FASN Fatty acid synthase, Equus caballus [A0A5F5PVI1]

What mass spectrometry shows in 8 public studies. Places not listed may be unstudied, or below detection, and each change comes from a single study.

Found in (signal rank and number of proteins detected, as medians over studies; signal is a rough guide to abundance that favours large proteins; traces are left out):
yolk sac fluid | no. 18 of 660 (1 study)
myofibroblasts | no. 150 of 3200 (1 study)
synovial fluid | no. 140 of 670 (1 study)
right ventricle | no. 750 of 4600 (1 study)
right atrium | no. 770 of 3900 (2 studies, 640 to 900)
left atrium | no. 870 of 3100 (3 studies, 660 to 1100)
endometrium | no. 710 of 2000 (1 study)
left ventricle | no. 1100 of 3600 (2 studies, 790 to 1400)
articular cartilage | no. 1900 of 3000 (1 study)